amn, AMP nucleosidase, Pseudomonas putida

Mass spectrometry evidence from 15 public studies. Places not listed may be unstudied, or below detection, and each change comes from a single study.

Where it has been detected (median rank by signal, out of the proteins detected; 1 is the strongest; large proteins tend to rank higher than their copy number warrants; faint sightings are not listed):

* cultured cells — rank 440 of 2000 (15 studies, middle half 350 to 510)

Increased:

* acetate vs glucose as carbon source [Pseudomonas putida KT2440 wild-type strain cultures]: 1.5x (n=3)
* 30 mM NaF vs no NaF in PP_3125 deletion [Pseudomonas putida KT2440 cells in early exponential growth]: 1.8x (n=3)
* 0.2 mM NaF vs no NaF in crcB deletion [Pseudomonas putida KT2440 cells in early exponential growth]: 1.9x (n=3)

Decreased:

* isoprenol vs no isoprenol [Pseudomonas putida KT2440 strain HGL0638 cultured in M9 glucose medium]: 1.5x (n=3)
* 2 g/L isoprenol vs glucose [Pseudomonas putida KT2440 wild-type cells carrying plasmid pTE518]: 1.6x (n=2)